# Testosterone sulfate

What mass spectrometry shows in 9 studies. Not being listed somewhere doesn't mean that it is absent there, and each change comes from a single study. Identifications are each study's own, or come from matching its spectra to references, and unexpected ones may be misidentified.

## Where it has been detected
blood plasma (Homo sapiens) | 4 studies
blood serum (Homo sapiens) | 2 studies
breast milk (Homo sapiens) | 1 study
saliva (Homo sapiens) | 1 study
clear cell renal cell carcinoma (Homo sapiens) | 1 study
kidney (Homo sapiens) | 1 study

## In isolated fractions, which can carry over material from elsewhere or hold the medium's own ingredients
breast milk, fat fraction (Homo sapiens) | 1 study
breast milk, skim fraction (Homo sapiens) | 1 study